# TG 18:1_28:2

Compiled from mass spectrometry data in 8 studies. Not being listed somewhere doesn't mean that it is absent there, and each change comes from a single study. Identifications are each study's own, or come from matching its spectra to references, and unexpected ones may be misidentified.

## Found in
* blood plasma (Homo sapiens) — 3 studies
* blood serum (Homo sapiens) — 1 study
* MCF-7 cells (Homo sapiens) — 1 study
* T-47D cells (Homo sapiens) — 1 study
* A549 cells (Homo sapiens) — 1 study
* liver (Mus musculus) — 1 study

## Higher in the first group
* bone marrow-derived macrophages from male C57BL/6J mice | TLR4 ligand (48 h) vs no ligand, both preloaded with acetylated LDL | quantified only in TLR4 + AcLDL (n=4)
* bone marrow-derived macrophages from male C57BL/6J mice | TLR7 ligand (48 h) vs no ligand, both preloaded with acetylated LDL | quantified only in TLR7 + AcLDL (n=4)

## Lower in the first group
* liver of adult male mice | chronic 10% CCl4 vs olive oil control | 2x (n=6)
* human MCF-7 breast cancer cells | giredestrant (1 nM, 7 days) vs DMSO | 1.7x (n=4)
* human MCF-7 breast cancer cells | palbociclib (200 nM, 7 days) vs DMSO | 2.1x (n=4)
* human MCF-7 breast cancer cells | giredestrant plus palbociclib (7 days) vs DMSO | 1.8x (n=4)